**Toxoplasma gondii Uncharacterized protein (TGGT1_254570)**

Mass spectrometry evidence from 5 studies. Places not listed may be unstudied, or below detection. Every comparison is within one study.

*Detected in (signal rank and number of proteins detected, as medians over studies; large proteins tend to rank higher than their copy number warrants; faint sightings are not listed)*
tachyzoites; #450 of 4400 (3 studies, 230 to 920)
cultured cells; #480 of 2600 (1 study)

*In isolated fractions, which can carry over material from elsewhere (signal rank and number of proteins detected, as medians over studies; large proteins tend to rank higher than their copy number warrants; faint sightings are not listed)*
tachyzoites, cytoskeleton; #240 of 980 (1 study)